== MICOS complex subunit MIC60 (immt), Danio rerio [Q6PFS4] ==

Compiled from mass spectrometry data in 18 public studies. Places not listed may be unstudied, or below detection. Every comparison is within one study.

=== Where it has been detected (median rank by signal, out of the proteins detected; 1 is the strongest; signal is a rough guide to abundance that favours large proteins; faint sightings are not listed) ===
* ventricle | #54 of 5000 (1 study)
* atrium | #71 of 5300 (1 study)
* heart | #93 of 1200 (1 study)
* heart atrium | #81 of 830 (1 study)
* eye | #220 of 2700 (1 study)
* larval trunk | #380 of 5700 (1 study)
* PAC2 cells | #420 of 6400 (1 study)
* heart ventricle | #110 of 440 (1 study)
* sperm | #430 of 4700 (1 study)
* embryo | #320 of 1500 (3 studies, 150 to 410)
* testis | #290 of 1100 (1 study)
* liver | #780 of 5200 (1 study)
* larva | #400 of 1300 (1 study)
* endothelial cells | #740 of 2000 (1 study)
* tectum and habenula | #450 of 720 (1 study)
* gastrointestinal tract | #1200 of 1700 (1 study)

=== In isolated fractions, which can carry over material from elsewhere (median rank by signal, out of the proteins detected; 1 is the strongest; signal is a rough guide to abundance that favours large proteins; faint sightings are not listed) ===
* skeletal muscle, mitochondria | #31 of 1100 (1 study)
* retina photoreceptors, outer segments | #41 of 1000 (1 study)
* heart ventricle, half-decellularized extracellular matrix | #94 of 370 (1 study)
* heart ventricle, decellularized extracellular matrix | #100 of 360 (1 study)

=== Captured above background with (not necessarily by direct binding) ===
* half-decellularized vs native whole ventricles [ventricles of adult zebrafish hearts]: 1.6× (n=3)